Polyadenylate-binding protein (CTHT_0042990), Chaetomium thermophilum [G0SAP2]

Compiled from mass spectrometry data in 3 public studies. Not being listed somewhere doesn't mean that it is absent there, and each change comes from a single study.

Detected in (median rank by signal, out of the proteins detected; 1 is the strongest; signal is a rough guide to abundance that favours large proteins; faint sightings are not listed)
  mycelium: no. 82 of 3700 (1 study)
  cultured cells: no. 270 of 5000 (1 study)

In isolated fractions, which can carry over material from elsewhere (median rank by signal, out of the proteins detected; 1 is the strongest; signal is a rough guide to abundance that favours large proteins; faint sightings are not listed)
  cultured cells, high-molecular-weight SEC fractions: no. 140 of 3000 (1 study)